GDSL esterase/lipase At1g28570 (At1g28570), Arabidopsis thaliana [Q9FXJ1]

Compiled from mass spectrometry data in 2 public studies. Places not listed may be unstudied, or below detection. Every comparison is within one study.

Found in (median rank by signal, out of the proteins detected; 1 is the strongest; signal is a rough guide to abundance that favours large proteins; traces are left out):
* seedling — no. 4000 of 6100 (1 study)

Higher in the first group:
* whole seedlings of Arabidopsis thaliana Col-0 grown 3 days in the dark | 24 h white light vs 0 h (etiolated) | 2.4× (n=3)
* whole seedlings of Arabidopsis thaliana Col-0 grown 3 days in the dark | 48 h white light vs 0 h (etiolated) | 2.7× (n=3)